Title: PS 17:0_18:2

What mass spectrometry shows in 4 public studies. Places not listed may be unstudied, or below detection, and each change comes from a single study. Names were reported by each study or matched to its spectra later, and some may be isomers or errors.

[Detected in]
- tongue (Homo sapiens): 1 study
- kidney (Mus musculus): 1 study
- small intestine (Mus musculus): 1 study
- bone marrow-derived macrophages (Mus musculus): 1 study

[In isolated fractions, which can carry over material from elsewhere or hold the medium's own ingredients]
- frontal cortex, extracellular vesicles (Homo sapiens): 1 study

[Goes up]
- LPS plus IFNγ vs untreated, in bone marrow-derived macrophages from mice: 2.7× (n=4)